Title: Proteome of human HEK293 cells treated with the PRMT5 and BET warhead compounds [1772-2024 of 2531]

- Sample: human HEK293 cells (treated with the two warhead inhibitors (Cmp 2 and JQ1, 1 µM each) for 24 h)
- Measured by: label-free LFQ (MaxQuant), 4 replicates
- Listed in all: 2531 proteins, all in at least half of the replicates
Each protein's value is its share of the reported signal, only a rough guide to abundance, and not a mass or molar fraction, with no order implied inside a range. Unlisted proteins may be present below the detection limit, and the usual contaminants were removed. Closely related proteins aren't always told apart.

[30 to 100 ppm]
gene	protein_name
AAR2	Protein AAR2 homolog
ABHD10	Palmitoyl-protein thioesterase ABHD10, mitochondrial
ACOT9	Acyl-coenzyme A thioesterase 9, mitochondrial
ADD3	Gamma-adducin
AFDN	Afadin
ANAPC7	Anaphase-promoting complex subunit 7
ANXA4	Annexin A4
AQR	RNA helicase aquarius
ARHGEF1	Rho guanine nucleotide exchange factor 1
ARIH1	E3 ubiquitin-protein ligase ARIH1
ASCC3	Activating signal cointegrator 1 complex subunit 3
ASF1A	Histone chaperone ASF1A
ATAD1	Outer mitochondrial transmembrane helix translocase
ATP2B1	Plasma membrane calcium-transporting ATPase 1
ATP5MF	ATP synthase F(0) complex subunit f, mitochondrial
ATP6V1D	V-type proton ATPase subunit D
AUP1	Lipid droplet-regulating VLDL assembly factor AUP1
AURKB	Aurora kinase B
B2M	Beta-2-microglobulin
BANF1	Barrier-to-autointegration factor
BCAS2	Pre-mRNA-splicing factor SPF27
BOP1	Ribosome biogenesis protein BOP1
BTAF1	TATA-binding protein-associated factor 172
BUD31	Protein BUD31 homolog
CADM1	Cell adhesion molecule 1
CASK	Peripheral plasma membrane protein CASK
CAST	Calpastatin
CC2D1A	Coiled-coil and C2 domain-containing protein 1A
CCNB1	G2/mitotic-specific cyclin-B1
CDK5	Cyclin-dependent kinase 5
CDK5RAP3	CDK5 regulatory subunit-associated protein 3
CEMIP2	Cell surface hyaluronidase CEMIP2
CIAPIN1	Anamorsin
CLPTM1L	Lipid scramblase CLPTM1L
CMTR1	Cap-specific mRNA (nucleoside-2'-O-)-methyltransferase 1
CNBP	CCHC-type zinc finger nucleic acid binding protein
COA3	Cytochrome c oxidase assembly factor 3 homolog, mitochondrial
COLGALT1	Procollagen galactosyltransferase 1
CPSF3	Cleavage and polyadenylation specificity factor subunit 3
CPT2	Carnitine O-palmitoyltransferase 2, mitochondrial
CRLF3	Cytokine receptor-like factor 3
CSRP2	Cysteine and glycine-rich protein 2
CSTF2/CSTF2T	Cleavage stimulation factor subunit 2
CSTF3	Cleavage stimulation factor subunit 3
CTNND1	Catenin delta-1
CUL5	Cullin-5
CYRIB	CYFIP-related Rac1 interactor B
DCUN1D1	DCN1-like protein 1
DDI2	Protein DDI1 homolog 2
DDX49	Probable ATP-dependent RNA helicase DDX49
DDX50	ATP-dependent RNA helicase DDX50
DDX56	Probable ATP-dependent RNA helicase DDX56
DENR	Density-regulated protein
DFFA	DNA fragmentation factor subunit alpha
DHCR24	Delta(24)-sterol reductase
DHPS	Deoxyhypusine synthase
DHX57	Putative ATP-dependent RNA helicase DHX57
DIMT1	Dimethyladenosine transferase
DNAAF5	Dynein axonemal assembly factor 5
DNAJA3	DnaJ homolog subfamily A member 3, mitochondrial
DNAJC10	DnaJ homolog subfamily C member 10
DNAJC11	DnaJ homolog subfamily C member 11
DNASE2	Deoxyribonuclease-2-alpha
DNTTIP2	Deoxynucleotidyltransferase terminal-interacting protein 2
DPP9	Dipeptidyl peptidase 9
DPYSL5	Dihydropyrimidinase-related protein 5
DSG2	Desmoglein-2
DTD1	D-aminoacyl-tRNA deacylase 1
DUSP3	Dual specificity protein phosphatase 3
DUT	Deoxyuridine 5'-triphosphate nucleotidohydrolase, mitochondrial
DYNC1I2	Cytoplasmic dynein 1 intermediate chain 2
EHD1	EH domain-containing protein 1
EIF2B3	Translation initiation factor eIF2B subunit gamma
EIF4E2	Eukaryotic translation initiation factor 4E type 2
EIPR1	EARP and GARP complex-interacting protein 1
ELAVL2/ELAVL4	ELAV-like protein 2
ELP2	Elongator complex protein 2
EXOSC10	Exosome complex component 10
EXOSC5	Exosome complex component RRP46
FAH	Fumarylacetoacetase
FAM50A	Protein FAM50A
GALNT2	Polypeptide N-acetylgalactosaminyltransferase 2
GAR1	H/ACA ribonucleoprotein complex subunit 1
GATAD2B	Transcriptional repressor p66-beta
GBA1	Lysosomal acid glucosylceramidase
GBF1	Golgi-specific brefeldin A-resistance guanine nucleotide exchange factor 1
GCA	Grancalcin
GET4	Golgi to ER traffic protein 4 homolog
GFM1	Elongation factor G, mitochondrial
GID8	Glucose-induced degradation protein 8 homolog
GLRX5	Glutaredoxin-related protein 5, mitochondrial
GLUL	Glutamine synthetase
GLYR1	Cytokine-like nuclear factor N-PAC
GNAI1	Guanine nucleotide-binding protein G(i) subunit alpha-1
GNAI3	Guanine nucleotide-binding protein G(i) subunit alpha-3
GNG10	Guanine nucleotide-binding protein G(I)/G(S)/G(O) subunit gamma-10
GNG12	Guanine nucleotide-binding protein G(I)/G(S)/G(O) subunit gamma-12
GNL2	Nucleolar GTP-binding protein 2
GPKOW	G-patch domain and KOW motifs-containing protein
GTF3C3	General transcription factor 3C polypeptide 3
GYG1	Glycogenin-1
HACL1	2-hydroxyacyl-CoA lyase 1
HDGFL2	Hepatoma-derived growth factor-related protein 2
HECTD1	E3 ubiquitin-protein ligase HECTD1
HEXIM1	Protein HEXIM1
HIBADH	3-hydroxyisobutyrate dehydrogenase, mitochondrial
HIKESHI	Protein Hikeshi
HMGA2	High mobility group protein HMGI-C
IFT27	Intraflagellar transport protein 27 homolog
ISY1	Pre-mRNA-splicing factor ISY1 homolog
ITGA6	Integrin alpha-6
ITGAV	Integrin alpha-V
IVD	Isovaleryl-CoA dehydrogenase, mitochondrial
KIF23	Kinesin-like protein KIF23
KLC4	Kinesin light chain 4
LETM1	Mitochondrial proton/calcium exchanger protein
LRRFIP1	Leucine-rich repeat flightless-interacting protein 1
LSS	Lanosterol synthase
LYRM7	Complex III assembly factor LYRM7
LZIC	Protein LZIC
MAGT1	Dolichyl-diphosphooligosaccharide--protein glycosyltransferase subunit MAGT1
MAP4K4	Mitogen-activated protein kinase kinase kinase kinase 4
MAVS	Mitochondrial antiviral-signaling protein
MIPEP	Mitochondrial intermediate peptidase
MOB4	MOB-like protein phocein
MPI	Mannose-6-phosphate isomerase
MRPL23	Large ribosomal subunit protein uL23m
MRPL48	Large ribosomal subunit protein mL48
MRPL50	Large ribosomal subunit protein mL50
MRPL9	Large ribosomal subunit protein bL9m
MRPS9	Small ribosomal subunit protein uS9m
MTX2	Metaxin-2
MYO1C	Unconventional myosin-Ic
MYO1D	Unconventional myosin-Id
NAPG	Gamma-soluble NSF attachment protein
NDUFV2	NADH dehydrogenase [ubiquinone] flavoprotein 2, mitochondrial
NHERF1	Na(+)/H(+) exchange regulatory cofactor NHE-RF1
NIT1	Deaminated glutathione amidase
NME3	Nucleoside diphosphate kinase 3
NOL6	Nucleolar protein 6
NOL9	Polynucleotide 5'-hydroxyl-kinase NOL9
NTPCR	Cancer-related nucleoside-triphosphatase
NUP107	Nuclear pore complex protein Nup107
NUP160	Nuclear pore complex protein Nup160
OCIAD2	OCIA domain-containing protein 2
OGDH	2-oxoglutarate dehydrogenase complex component E1
OPA1	Dynamin-like GTPase OPA1, mitochondrial
OXSR1	Serine/threonine-protein kinase OSR1
P4HA1	Prolyl 4-hydroxylase subunit alpha-1
PALLD	Palladin
PALS2	Protein PALS2
PBK	Lymphokine-activated killer T-cell-originated protein kinase
PCID2	PCI domain-containing protein 2
PCM1	Pericentriolar material 1 protein
PDS5B	Sister chromatid cohesion protein PDS5 homolog B
PEA15	Astrocytic phosphoprotein PEA-15
PFDN4	Prefoldin subunit 4
PFKM	ATP-dependent 6-phosphofructokinase, muscle type
PHF5A	PHD finger-like domain-containing protein 5A
PIGS	GPI-anchor transamidase component PIGS
PLBD2	Putative phospholipase B-like 2
PLOD1	Procollagen-lysine,2-oxoglutarate 5-dioxygenase 1
PLOD2	Procollagen-lysine,2-oxoglutarate 5-dioxygenase 2
PLOD3	Multifunctional procollagen lysine hydroxylase and glycosyltransferase LH3
PLRG1	Pleiotropic regulator 1
PNN	Pinin
POLA1	DNA polymerase alpha catalytic subunit
POLDIP3	Polymerase delta-interacting protein 3
POLR1B	DNA-directed RNA polymerase I subunit RPA2
POLR2C	DNA-directed RNA polymerase II subunit RPB3
PPAN	Suppressor of SWI4 1 homolog
PPWD1	Peptidylprolyl isomerase domain and WD repeat-containing protein 1
PRAF2	PRA1 family protein 2
PRCP	Lysosomal Pro-X carboxypeptidase
PRKAA1	5'-AMP-activated protein kinase catalytic subunit alpha-1
PRKAG1	5'-AMP-activated protein kinase subunit gamma-1
PSMD10	26S proteasome non-ATPase regulatory subunit 10
PSME4	Proteasome activator complex subunit 4
PTK7	Inactive tyrosine-protein kinase 7
PUS1	Pseudouridylate synthase 1 homolog
PWP1	Periodic tryptophan protein 1 homolog
RAB10	Ras-related protein Rab-10
RAB3GAP2	Rab3 GTPase-activating protein non-catalytic subunit
RABGAP1	Rab GTPase-activating protein 1
RABGGTA	Geranylgeranyl transferase type-2 subunit alpha
RABGGTB	Geranylgeranyl transferase type-2 subunit beta
RAI14	Ankycorbin
RBM22	Pre-mRNA-splicing factor RBM22
RCL1	RNA 3'-terminal phosphate cyclase-like protein
RCN2	Reticulocalbin-2
RHOT1	Mitochondrial Rho GTPase 1
RNASET2	Ribonuclease T2
RNGTT	mRNA-capping enzyme
RNPS1	RNA-binding protein with serine-rich domain 1
RRAGC/RRAGD	Ras-related GTP-binding protein C
RRP9	U3 small nucleolar RNA-interacting protein 2
SART1	U4/U6.U5 tri-snRNP-associated protein 1
SCFD1	Sec1 family domain-containing protein 1
SETD3	Actin-histidine N-methyltransferase
SF3A2	Splicing factor 3A subunit 2
SH3BGRL3	SH3 domain-binding glutamic acid-rich-like protein 3
SHPK	Sedoheptulokinase
SIN3A	Paired amphipathic helix protein Sin3a
SIRT2	NAD-dependent protein deacetylase sirtuin-2
SKIC2	Superkiller complex protein 2
SLC16A1	Monocarboxylate transporter 1
SLC38A2	Sodium-coupled neutral amino acid symporter 2
SNAPIN	SNARE-associated protein Snapin
SON	Protein SON
SPC25	Kinetochore protein Spc25
SPRYD4	SPRY domain-containing protein 4
SPTLC1	Serine palmitoyltransferase 1
SRPRA	Signal recognition particle receptor subunit alpha
SRXN1	Sulfiredoxin-1
STRBP	Spermatid perinuclear RNA-binding protein
STRN	Striatin
STUB1	E3 ubiquitin-protein ligase CHIP
STXBP3	Syntaxin-binding protein 3
SUCLG2	Succinate--CoA ligase [GDP-forming] subunit beta, mitochondrial
TAB1	TGF-beta-activated kinase 1 and MAP3K7-binding protein 1
TAOK1	Serine/threonine-protein kinase TAO1
TARS2	Threonine--tRNA ligase, mitochondrial
TBC1D13	TBC1 domain family member 13
TBC1D15	TBC1 domain family member 15
TBCE	Tubulin-specific chaperone E
TFCP2	Alpha-globin transcription factor CP2
THOC5	THO complex subunit 5
TJP1	Tight junction protein 1
TMCO1	Calcium load-activated calcium channel
TMEM214	Transmembrane protein 214
TMOD3	Tropomodulin-3
TOMM34	Mitochondrial import receptor subunit TOM34
TOR1A	Torsin-1A
TOR1B	Torsin-1B
TRMT1	tRNA (guanine(26)-N(2))-dimethyltransferase
UBA3	NEDD8-activating enzyme E1 catalytic subunit
UBE2C	Ubiquitin-conjugating enzyme E2 C
UBE2H	Ubiquitin-conjugating enzyme E2 H
UBXN7	UBX domain-containing protein 7
UGDH	UDP-glucose 6-dehydrogenase
UTP20	Small subunit processome component 20 homolog
VAPB	Vesicle-associated membrane protein-associated protein B/C
VPS45	Vacuolar protein sorting-associated protein 45
WDR26	WD repeat-containing protein 26
WDR3	WD repeat-containing protein 3
WDR4	tRNA (guanine-N(7)-)-methyltransferase non-catalytic subunit WDR4
WDR44	WD repeat-containing protein 44
WDR46	WD repeat-containing protein 46
WDR75	WD repeat-containing protein 75
YES1	Tyrosine-protein kinase Yes
YTHDF3	YTH domain-containing family protein 3
ZC3HAV1	Zinc finger CCCH-type antiviral protein 1
ZPR1	Zinc finger protein ZPR1